Title: gpia (Glucose-6-phosphate isomerase), Danio rerio [Q8QFU2]

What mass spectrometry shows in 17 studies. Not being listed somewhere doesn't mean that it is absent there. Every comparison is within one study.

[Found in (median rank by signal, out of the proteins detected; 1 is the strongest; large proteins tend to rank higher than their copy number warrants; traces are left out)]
- telencephalon [no. 30 of 700 (1 study)]
- ventricle [no. 97 of 5000 (1 study)]
- atrium [no. 100 of 5300 (1 study)]
- tectum and habenula [no. 47 of 720 (1 study)]
- medulla oblongata [no. 63 of 580 (1 study)]
- larva [no. 230 of 6000 (1 study)]
- PAC2 cells [no. 280 of 6400 (1 study)]
- sperm [no. 280 of 4700 (1 study)]
- eye [no. 170 of 1700 (2 studies, 140 to 200)]
- heart [no. 150 of 1200 (1 study)]
- heart atrium [no. 140 of 830 (1 study)]
- heart ventricle [no. 150 of 440 (1 study)]
- testis [no. 240 of 1100 (1 study)]
- gut [no. 180 of 480 (1 study)]
- larval trunk [no. 690 of 5700 (1 study)]
- gastrointestinal tract [no. 390 of 1700 (1 study)]
- endothelial cells [no. 610 of 2000 (1 study)]
- liver [no. 380 of 700 (1 study)]
- embryo [no. 850 of 1500 (1 study)]

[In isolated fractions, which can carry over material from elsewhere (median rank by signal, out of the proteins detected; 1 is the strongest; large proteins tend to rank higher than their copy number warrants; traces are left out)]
- retina photoreceptors, outer segments [no. 150 of 1000 (1 study)]
- lens, nucleus [no. 250 of 1500 (1 study)]
- lens, cortex [no. 260 of 1600 (1 study)]

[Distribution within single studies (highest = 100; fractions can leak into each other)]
- fractions of heart ventricle: whole 100, half-decellularized extracellular matrix 18